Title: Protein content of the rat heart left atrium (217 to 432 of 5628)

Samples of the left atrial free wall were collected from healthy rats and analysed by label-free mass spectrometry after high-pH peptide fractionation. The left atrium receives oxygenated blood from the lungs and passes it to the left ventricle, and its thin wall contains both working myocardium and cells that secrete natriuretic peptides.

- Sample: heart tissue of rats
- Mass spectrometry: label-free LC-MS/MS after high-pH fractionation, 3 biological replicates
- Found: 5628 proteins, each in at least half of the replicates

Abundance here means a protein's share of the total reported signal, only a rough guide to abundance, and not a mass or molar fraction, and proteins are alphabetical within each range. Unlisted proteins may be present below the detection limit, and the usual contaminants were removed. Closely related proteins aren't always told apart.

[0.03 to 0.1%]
Acad9 (acyl-CoA dehydrogenase family, member 9) [ENSRNOP00000019108]; Acadm (acyl-CoA dehydrogenase, C-4 to C-12 straight chain) [ENSRNOP00000013238]; Acads (acyl-CoA dehydrogenase, C-2 to C-3 short chain) [ENSRNOP00000001556]; Aco1 (aconitase 1, soluble) [ENSRNOP00000008337]; Acot2 (acyl-CoA thioesterase 2) [ENSRNOP00000013515]; Actn4 (actinin alpha 4) [ENSRNOP00000027773]; Adssl1 (adenylosuccinate synthase like 1) [ENSRNOP00000066165]; Afm (afamin) [ENSRNOP00000057275]; Ahcy (Adenosylhomocysteinase) [P10760]; Aifm1 (Apoptosis-inducing factor 1, mitochondrial) [Q9JM53]; Aldh1a1 (aldehyde dehydrogenase 1 family, member A1) [ENSRNOP00000024000]; Aldh9a1 (aldehyde dehydrogenase 9 family, member A1) [ENSRNOP00000005611]; Ank1 (ankyrin 1, erythrocytic) [ENSRNOP00000062056]; Anxa1 (annexin A1) [ENSRNOP00000023664]; Anxa11 (annexin A11) [ENSRNOP00000014940]; Anxa3 (Annexin A3) [P14669]; Aoc3 (proteasome (prosome, macropain) activator subunit 3) [ENSRNOP00000059889]; Ap2b1 (adaptor-related protein complex 2, beta 1 subunit) [ENSRNOP00000068516]; Apoe (apolipoprotein E) [ENSRNOP00000050968]; Apoh (apolipoprotein H (beta-2-glycoprotein I)) [ENSRNOP00000004756]; Arf1 (ADP-ribosylation factor 1) [ENSRNOP00000064960]; Arhgap1 (Rho GTPase activating protein 1) [ENSRNOP00000059324]; Arhgdia (Rho GDP dissociation inhibitor (GDI) alpha) [ENSRNOP00000051840]; Atic (5-aminoimidazole-4-carboxamide ribonucleotide formyltransferase/IMP cyclohydrolase) [ENSRNOP00000021105]; Atp1b1 (ATPase, Na+/K+ transporting, beta 1 polypeptide) [ENSRNOP00000003932]; Atp5d (ATP synthase, H+ transporting, mitochondrial F1 complex, delta subunit) [ENSRNOP00000020670]; Atp5e (ATP synthase, H+ transporting, mitochondrial F1 complex, epsilon subunit) [ENSRNOP00000067815]; Atp5i (ATP synthase, H+ transporting, mitochondrial Fo complex, subunit E) [ENSRNOP00000000072]; Atp5j2 (ATP synthase, H+ transporting, mitochondrial Fo complex, subunit F2) [ENSRNOP00000029426].
Atp5mg (ATP synthase F(0) complex subunit g, mitochondrial) [Q6PDU7]; Atp5mk (ATP synthase F(0) complex subunit k, mitochondrial) [Q9JJW3]; Blvrb (biliverdin reductase B (flavin reductase (NADPH))) [ENSRNOP00000035090]; Bzw2 (eIF5-mimic protein 1) [Q9WTT7]; C4b (complement component 4B (Chido blood group)) [ENSRNOP00000037902]; Calm3 (calmodulin 2) [ENSRNOP00000063822]; Calr (calreticulin) [ENSRNOP00000004091]; Canx (calnexin) [ENSRNOP00000040859]; Cap2 (Adenylyl cyclase-associated protein 2) [P52481]; Cav1 (caveolin 1, caveolae protein) [ENSRNOP00000009253]; Cavin2 (Caveolae-associated protein 2) [Q66H98]; Cbr1 (carbonyl reductase) [ENSRNOP00000064050]; Cct2 (T-complex protein 1 subunit beta) [Q5XIM9]; Cct3 (T-complex protein 1 subunit gamma) [Q6P502]; Cct4 (T-complex protein 1 subunit delta) [Q7TPB1]; Cct5 (T-complex protein 1 subunit epsilon) [Q68FQ0]; Cct6a (chaperonin containing Tcp1, subunit 6A (zeta 1)) [ENSRNOP00000001227]; Cct7 (chaperonin containing Tcp1, subunit 7 (eta)) [ENSRNOP00000021030]; Cct8 (chaperonin containing Tcp1, subunit 8 (theta)) [ENSRNOP00000002169]; Cd36 (CD36 molecule (thrombospondin receptor)) [ENSRNOP00000058398]; Cdh13 (cadherin 13) [ENSRNOP00000068368]; Ces1c (carboxylesterase 1C) [ENSRNOP00000024622]; Cfb (complement component 2) [ENSRNOP00000059051]; Cfh (complement factor H) [ENSRNOP00000056859]; Cfl2 (cofilin 2, muscle) [ENSRNOP00000067174]; Cisd1 (CDGSH iron sulfur domain 1) [ENSRNOP00000000749]; Cmya5 (cardiomyopathy associated 5) [ENSRNOP00000064514]; Col14a1 (collagen, type XIV, alpha 1) [ENSRNOP00000063778]; Coq8a (Atypical kinase COQ8A, mitochondrial) [Q5BJQ0].
Coq9 (coenzyme Q9) [ENSRNOP00000021716]; Cox5b (cytochrome c oxidase subunit Vb) [ENSRNOP00000022487]; Cox6b1 (similar to cytochrome c oxidase, subunit VIb polypeptide 1) [ENSRNOP00000048723]; Cox6c2 (Cytochrome c oxidase subunit 6C-2) [P11951]; Cox7a2 (cytochrome c oxidase subunit VIIa polypeptide 2) [ENSRNOP00000060398]; Cp (ceruloplasmin (ferroxidase)) [ENSRNOP00000016083]; Cpt2 (carnitine palmitoyltransferase 2) [ENSRNOP00000016954]; Crat (carnitine O-acetyltransferase) [ENSRNOP00000063089]; Crip2 (Cysteine-rich protein 2) [P36201]; Ctnna1 (catenin (cadherin-associated protein), alpha 1, 102kDa) [ENSRNOP00000008041]; Dbt (dihydrolipoamide branched chain transacylase E2) [ENSRNOP00000020267]; Ddt (D-dopachrome tautomerase) [ENSRNOP00000001664]; Dnm1l (Dynamin-1-like protein) [O35303]; Dpysl3 (Dihydropyrimidinase-related protein 3) [Q62952]; Dsp (Desmoplakin) [F1LMV6]; Dstn (Destrin) [Q7M0E3]; Dysf (dysferlin) [ENSRNOP00000061606]; Ech1 (enoyl CoA hydratase 1, peroxisomal) [ENSRNOP00000027537]; Eci2 (enoyl-CoA delta isomerase 2) [ENSRNOP00000022022]; Eef1d (eukaryotic translation elongation factor 1 delta (guanine nucleotide exchange protein)) [ENSRNOP00000034828]; Eef1g (Elongation factor 1-gamma) [Q68FR6]; Ehd1 (EH domain-containing protein 1) [Q641Z6]; Ehd4 (EH-domain containing 4) [ENSRNOP00000010701]; Eif4a2 (eukaryotic translation initiation factor 4A2) [ENSRNOP00000002484]; Eif5a (eukaryotic translation initiation factor 5A) [ENSRNOP00000022343]; ENSRNOG00000000146 (nebulette) [ENSRNOP00000061086]; ENSRNOG00000020602 (NADH dehydrogenase (ubiquinone) 1 alpha subcomplex, 13) [ENSRNOP00000027980]; ENSRNOG00000045644 (histone cluster 1, H2ai-like1) [ENSRNOP00000067675]; ENSRNOG00000049394 (NADH dehydrogenase (ubiquinone) Fe-S protein 6) [ENSRNOP00000066688].
Eprs (glutamyl-prolyl-tRNA synthetase) [ENSRNOP00000033323]; Fbn1 (fibrillin 1) [ENSRNOP00000052876]; Fetub (fetuin B) [ENSRNOP00000051504]; Fgb (Fibrinogen beta chain) [P14480]; Fgg (Fibrinogen gamma chain) [P02680]; Fhl1 (four and a half LIM domains 1) [ENSRNOP00000049677]; Gda (guanine deaminase) [ENSRNOP00000024775]; Gdi1 (GDP dissociation inhibitor 1) [ENSRNOP00000053135]; Glo1 (Lactoylglutathione lyase) [Q6P7Q4]; Gnb1 (Guanine nucleotide-binding protein G(I)/G(S)/G(T) subunit beta-1) [P54311]; Gstm2 (glutathione S-transferase mu 2) [ENSRNOP00000025939]; Gstp1 (Glutathione S-transferase P) [P04906]; H2afx (H2A histone family, member X) [ENSRNOP00000056469]; Hibadh (3-hydroxyisobutyrate dehydrogenase) [ENSRNOP00000011069]; Hint1 (histidine triad nucleotide binding protein 1) [ENSRNOP00000000772]; Hk1 (hexokinase 1) [ENSRNOP00000066611]; Hnrnpk (heterogeneous nuclear ribonucleoprotein K) [ENSRNOP00000025980]; Hnrnpu (Heterogeneous nuclear ribonucleoprotein U) [Q6IMY8]; Hnrpa3 (heterogeneous nuclear ribonucleoprotein A3, pseudogene 1) [ENSRNOP00000041984]; Hrc (histidine rich calcium binding protein) [ENSRNOP00000028116]; Hrg (histidine-rich glycoprotein) [ENSRNOP00000049290]; Hsd17b10 (hydroxysteroid (17-beta) dehydrogenase 10) [ENSRNOP00000043608]; Hsdl2 (hydroxysteroid dehydrogenase like 2) [ENSRNOP00000056213]; Hsp90aa1 (heat shock protein 90, alpha (cytosolic), class A member 1) [ENSRNOP00000009556]; Hspa8 (heat shock 70kDa protein 8) [ENSRNOP00000065828]; Hspb2 (heat shock protein B2) [ENSRNOP00000013960]; Hspb6 (Heat shock protein beta-6) [P97541]; Hspe1 (heat shock protein 1 (chaperonin 10)) [ENSRNOP00000020066]; Hspg2 (perlecan (heparan sulfate proteoglycan 2)) [ENSRNOP00000052803].
Idh3g (isocitrate dehydrogenase 3 (NAD), gamma) [ENSRNOP00000053220]; Igg-2a (Ig gamma-2A chain C region) [ENSRNOP00000062949]; Itih3 (Inter-alpha-trypsin inhibitor heavy chain H3) [Q63416]; Itih4 (inter-alpha-trypsin inhibitor heavy chain family, member 4) [ENSRNOP00000058007]; Jup (Junction plakoglobin) [Q6P0K8]; Kif5b (kinesin family member 5B) [ENSRNOP00000023860]; Kpnb1 (karyopherin (importin) beta 1) [ENSRNOP00000012376]; Lama2 (laminin, alpha 2) [ENSRNOP00000014917]; Lamb1 (laminin, beta 1) [ENSRNOP00000008321]; Letm1 (Mitochondrial proton/calcium exchanger protein) [Q5XIN6]; Lmnb1 (lamin B1) [ENSRNOP00000019351]; LOC498555 (similar to 60S acidic ribosomal protein P2) [ENSRNOP00000054740]; LOC680968 (high-mobility group (nonhistone chromosomal) protein 1-like 1) [ENSRNOP00000045117]; Lonp1 (Lon protease homolog, mitochondrial) [Q924S5]; Lum (Lumican) [P51886]; Maoa (monoamine oxidase A) [ENSRNOP00000063784]; Map4 (microtubule-associated protein 4) [ENSRNOP00000053011]; Mccc2 (Methylcrotonoyl-CoA carboxylase beta chain, mitochondrial) [Q5XIT9]; Mpst (3-mercaptopyruvate sulfurtransferase) [P97532]; Msn (moesin) [ENSRNOP00000068359]; Mut (methylmalonyl CoA mutase) [ENSRNOP00000064363]; Mvp (major vault protein) [ENSRNOP00000027360]; Mylk3 (Myosin light chain kinase 3) [E9PT87]; Ndufa10 (NADH dehydrogenase (ubiquinone) 1 alpha subcomplex 10) [ENSRNOP00000022089]; Ndufa2 (NADH dehydrogenase (ubiquinone) 1 alpha subcomplex, 2) [ENSRNOP00000023811]; Ndufa4 (NADH dehydrogenase (ubiquinone) 1 alpha subcomplex, 4) [ENSRNOP00000007567]; Ndufa5 (NADH dehydrogenase (ubiquinone) 1 alpha subcomplex 5) [ENSRNOP00000008325]; Ndufa6 (NADH dehydrogenase (ubiquinone) 1 alpha subcomplex, 6 (B14)) [ENSRNOP00000011484]; Ndufa8 (NADH dehydrogenase (ubiquinone) 1 alpha subcomplex, 8) [ENSRNOP00000050148].
Ndufa9 (NADH dehydrogenase (ubiquinone) 1 alpha subcomplex, 9) [ENSRNOP00000034135]; Ndufs2 (NADH dehydrogenase [ubiquinone] iron-sulfur protein 2, mitochondrial) [Q641Y2]; Ndufv2 (NADH dehydrogenase [ubiquinone] flavoprotein 2, mitochondrial) [P19234]; Nid1 (nidogen 1) [ENSRNOP00000003349]; Nit2 (nitrilase family, member 2) [ENSRNOP00000034144]; Npepps (aminopeptidase puromycin sensitive) [ENSRNOP00000033290]; Oat (Ornithine aminotransferase, mitochondrial) [P04182]; Obscn (obscurin, cytoskeletal calmodulin and titin-interacting RhoGEF) [ENSRNOP00000029928]; Opa1 (optic atrophy 1) [ENSRNOP00000059078]; Pbxip1 (Pre-B-cell leukemia transcription factor-interacting protein 1) [A2VD12]; Pc (pyruvate carboxylase) [ENSRNOP00000026316]; Pcca (propionyl CoA carboxylase, alpha polypeptide) [ENSRNOP00000054238]; Pdia6 (protein disulfide isomerase family A, member 6) [ENSRNOP00000064632]; Pdlim1 (PDZ and LIM domain protein 1) [P52944]; Pdlim5 (PDZ and LIM domain 5) [ENSRNOP00000022387]; Pgm1 (phosphoglucomutase 1) [ENSRNOP00000013785]; Pgm5 (Phosphoglucomutase-like protein 5) [D3ZVR9]; Phb1 (Prohibitin 1) [P67779]; Phb2 (prohibitin 2) [ENSRNOP00000017472]; Plec (plectin) [ENSRNOP00000040018]; Plg (Plasminogen) [Q01177]; Plin4 (perilipin 4) [ENSRNOP00000065507]; Prelp (Prolargin) [Q9EQP5]; Psmd1 (proteasome (prosome, macropain) 26S subunit, non-ATPase, 1) [ENSRNOP00000024306]; Psmd2 (26S proteasome non-ATPase regulatory subunit 2) [Q4FZT9]; Psme1 (proteasome (prosome, macropain) activator subunit 1) [ENSRNOP00000025887]; Ptgr1 (prostaglandin reductase 1) [ENSRNOP00000020335]; Rab11a (Ras-related protein Rab-11A) [P62494]; Rab1b (RAB1B, member RAS oncogene family) [ENSRNOP00000067788].
Rpl4 (ribosomal protein L4) [ENSRNOP00000013462]; Rpl7 (ribosomal protein L7) [ENSRNOP00000009431]; Rpl7a (Large ribosomal subunit protein eL8) [P62425]; Rplp0 (Large ribosomal subunit protein uL10) [P19945]; Rpn1 (ribophorin I) [ENSRNOP00000066002]; Rps27a (Ubiquitin-ribosomal protein eS31 fusion protein) [P62982]; Rps3 (ribosomal protein S3) [ENSRNOP00000023935]; Rpsa (ribosomal protein SA) [ENSRNOP00000025224]; Rrbp1 (ribosome binding protein 1) [ENSRNOP00000052465]; Sec31a (SEC31 homolog A (S. cerevisiae)) [ENSRNOP00000003072]; Slc25a13 (solute carrier family 25 (aspartate/glutamate carrier), member 13) [ENSRNOP00000013816]; Slc4a1 (solute carrier family 4 (anion exchanger), member 1) [ENSRNOP00000028445]; Slmap (sarcolemma associated protein) [ENSRNOP00000060405]; Smpx (small muscle protein, X-linked) [ENSRNOP00000010027]; Smyd1 (SET and MYND domain containing 1) [ENSRNOP00000009184]; Snd1 (staphylococcal nuclease and tudor domain containing 1) [ENSRNOP00000041531]; Sod2 (Superoxide dismutase [Mn], mitochondrial) [P07895]; Spta1 (spectrin, alpha, erythrocytic 1) [ENSRNOP00000061853]; Stip1 (stress-induced phosphoprotein 1) [ENSRNOP00000028743]; Tagln2 (Transgelin-2) [Q5XFX0]; Tcp1 (T-complex protein 1 subunit alpha) [P28480]; Tkt (transketolase) [ENSRNOP00000021862]; Tln2 (talin 2) [ENSRNOP00000024885]; Tnnc1 (troponin C type 1 (slow)) [ENSRNOP00000025606]; Tnni3 (Troponin I, cardiac muscle) [P23693]; Tns1 (tensin 1) [ENSRNOP00000032812]; Tpp2 (tripeptidyl peptidase II) [ENSRNOP00000015393]; Tppp3 (Tubulin polymerization-promoting protein family member 3) [Q5PPN5]; Tpt1 (Translationally-controlled tumor protein) [P63029].
Tst (thiosulfate sulfurtransferase) [ENSRNOP00000039338]; Txn1 (thioredoxin 1) [ENSRNOP00000016447]; Ugp2 (UDP-glucose pyrophosphorylase 2) [ENSRNOP00000063786]; Unc45b (unc-45 homolog B (C. elegans)) [ENSRNOP00000068065]; Uqcrb (ubiquinol-cytochrome c reductase binding protein) [ENSRNOP00000048883]; Uqcrq (ubiquinol-cytochrome c reductase, complex III subunit VII) [ENSRNOP00000065074]; Vdac3 (voltage-dependent anion channel 3) [ENSRNOP00000046203]; Vps35 (vacuolar protein sorting 35 homolog (S. cerevisiae)) [ENSRNOP00000024020]; Wdr1 (WD repeat-containing protein 1) [Q5RKI0]; Ywhag (14-3-3 protein gamma) [P61983]; Ywhaq (tyrosine 3-monooxygenase/tryptophan 5-monooxygenase activation protein, theta) [ENSRNOP00000011501]; Ywhaz (tyrosine 3-monooxygenase/tryptophan 5-monooxygenase activation protein, zeta) [ENSRNOP00000030885]; Zbtb8os (zinc finger and BTB domain containing 8 opposite strand) [ENSRNOP00000064823].